## Caenorhabditis elegans vps-36 – Related to yeast Vacuolar Protein Sorting factor

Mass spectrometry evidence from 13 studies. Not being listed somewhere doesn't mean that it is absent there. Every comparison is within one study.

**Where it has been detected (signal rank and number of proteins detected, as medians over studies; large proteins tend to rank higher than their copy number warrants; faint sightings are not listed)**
  whole animal: rank 2500 of 5000 (3 studies, 2200 to 3000)
  dauer larva: rank 2100 of 3100 (1 study)
  young adult: rank 2900 of 5200 (2 studies, 2400 to 3400)
  whole organism: rank 3000 of 5100 (3 studies, 2200 to 3400)
  whole body: rank 3000 of 5100 (4 studies, 2900 to 3400)

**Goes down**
  L3 larvae (exiting dauer) vs dauer larvae, in whole daf-2(e1370) mutant Caenorhabditis elegans larvae: quantified only in dauer (n=3)